pias4a – E3 SUMO-protein ligase PIAS4-A, Danio rerio [F1R4C4]

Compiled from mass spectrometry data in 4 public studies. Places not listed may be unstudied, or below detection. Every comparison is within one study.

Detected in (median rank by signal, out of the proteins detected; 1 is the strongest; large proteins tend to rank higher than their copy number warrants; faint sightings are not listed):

• embryo; rank 2800 of 5700 (2 studies, 2100 to 3500)
• PAC2 cells; rank 3900 of 6400 (1 study)
• larval trunk; rank 4600 of 6800 (1 study)

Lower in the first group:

• zebrafish PAC2 embryonic cell line cultured cells | day 28 (late stationary phase) vs day 4 (early exponential phase) | 1.6-fold (n=3)